Title: Ubiquitin-associated/translation elongation factor EF1B protein (At5g53330), Arabidopsis thaliana

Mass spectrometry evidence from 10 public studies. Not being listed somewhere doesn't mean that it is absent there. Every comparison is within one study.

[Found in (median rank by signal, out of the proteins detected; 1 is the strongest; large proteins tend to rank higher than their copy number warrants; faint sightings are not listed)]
whole plant: #3100 of 8400 (2 studies, 2800 to 3300)
seedling: #3100 of 6300 (3 studies, 2500 to 4000)
seed: #3500 of 7800 (1 study)
root: #4100 of 7800 (2 studies, 4000 to 4100)

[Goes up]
leaves of 28-day-old Arabidopsis thaliana plants; pNHP1 line vs wild type: 2.6× (n=3)
leaves of 28-day-old Arabidopsis thaliana plants; pNHP2 line vs wild type: 2.6× (n=3)
seedlings of Arabidopsis thaliana Col-0; 150 mM NaCl for 2 days vs untreated, in Col-0: 2.5× (n=3)

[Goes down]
Arabidopsis thaliana Col-0 plants; carbon starvation vs control with carbon: 3.1× (n=4)